**Mus musculus Trans-acting T-cell-specific transcription factor GATA-3 (Gata3) [P23772]**

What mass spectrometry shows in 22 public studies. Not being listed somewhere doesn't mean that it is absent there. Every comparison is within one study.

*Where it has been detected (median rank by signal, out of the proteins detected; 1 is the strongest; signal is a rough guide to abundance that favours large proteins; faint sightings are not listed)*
* naive CD4+ T cells — rank 1800 of 4500 (1 study)
* glomerulus — rank 2700 of 7400 (2 studies, 2000 to 3300)
* Th2 cells — rank 2900 of 7200 (2 studies, 2600 to 3300)
* blastocyst — rank 2600 of 4400 (3 studies, 860 to 3200)
* kidney glomerulus — rank 4100 of 8800 (1 study)
* lymph node T cells — rank 3800 of 7000 (1 study)
* CD4+ T cells — rank 3800 of 6700 (4 studies, 2700 to 4600)
* thymus — rank 4400 of 8000 (1 study)
* glomeruli — rank 4900 of 9700 (1 study)
* CD8+ T cells — rank 5300 of 7700 (1 study)

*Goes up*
* blastocysts from C57BL/6J female x PWK/PhJ male mice, cultured in vitro from 8-cell embryos vs full-grown oocytes of C57BL/6J female mice; blastocyst vs full-grown oocyte: quantified only in Blastocyst (n=2)
* primary CD4+ T cells from mice transduced with an empty vector; CD3/CD28 activation for 48 h vs non-stimulated, empty vector: 1.6× (n=4)
* mouse CD8 T cells activated and expanded in culture for 8 days; Dot1l knockout vs wild type: 1.5× (n=4)
* cultured mouse keratinocytes co-cultured with dermal fibroblasts; Foxn1 overexpression vs GFP control, both in normoxia: 2.8×

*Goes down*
* CD8+ T cells from wild-type mice; CD3/CD28 stimulation for 48 h vs not stimulated, Foxk1 knockout: 4× (n=4)
* in vitro activated cytotoxic T lymphocytes from mouse, maintained in IL-2; cycloheximide vs none, during 4.5 h anti-CD3 restimulation, wild type: 4.8× (n=4)
* in vitro activated cytotoxic T lymphocytes from mouse, maintained in IL-2; cycloheximide vs none, during 4.5 h anti-CD3 restimulation, Usp30 knockout: 4.8× (n=4)
* kidney of C57BL/6J mice; 4 weeks vs 1 week of age: 2.4× (n=10)
* back skin of adult mice; imiquimod with vehicle gel vs vehicle gel only: 3.3× (n=6)